# Protein SYS1 homolog (Sys1) in Rattus norvegicus [D3ZY25]

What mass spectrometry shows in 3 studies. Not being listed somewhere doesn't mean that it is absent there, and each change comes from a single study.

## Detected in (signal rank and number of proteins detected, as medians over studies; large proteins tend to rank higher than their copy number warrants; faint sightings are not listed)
PC12 cells  no. 2700 of 3900 (1 study)
trigeminal ganglion  no. 3100 of 4800 (1 study)
INS-1E cells  no. 4500 of 10000 (1 study)

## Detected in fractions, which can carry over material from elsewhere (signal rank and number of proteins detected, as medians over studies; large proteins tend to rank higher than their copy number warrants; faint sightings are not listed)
INS-1E cells, membranes  no. 2600 of 9300 (1 study)

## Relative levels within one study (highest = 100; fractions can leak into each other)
fractions of INS-1E cells: membranes 100, whole 39, nucleus 17

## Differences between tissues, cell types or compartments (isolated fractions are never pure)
membrane fraction vs total lysate — Rattus norvegicus INS-1E cells — 1.9x higher (n=3)
nucleus vs total lysate — Rattus norvegicus INS-1E cells — 2.4x lower (n=3)